# clec-84 C-type lectin domain-containing protein in Caenorhabditis elegans

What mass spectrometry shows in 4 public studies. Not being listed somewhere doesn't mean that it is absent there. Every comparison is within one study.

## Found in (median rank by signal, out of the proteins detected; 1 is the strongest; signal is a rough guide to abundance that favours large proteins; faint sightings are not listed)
  intestine | rank 1200 of 2100 (1 study)
  young adult | rank 2900 of 4900 (1 study)

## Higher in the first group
  tif-1A RNAi vs control RNAi at adult day 12 — whole adult Caenorhabditis elegans worms fed E. coli HT115 — 1.8-fold (n=5)

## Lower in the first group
  ufd-3 mutant vs wild type — whole Caenorhabditis elegans worms — 1.9-fold (n=3)
  adult day 12 vs adult day 2, both control RNAi — whole adult Caenorhabditis elegans worms fed E. coli HT115 — 1.8-fold (n=5)

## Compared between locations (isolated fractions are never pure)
  gonad vs intestine, single-worm tissue — Caenorhabditis elegans — quantified only in intestine, 1 worm (n=6)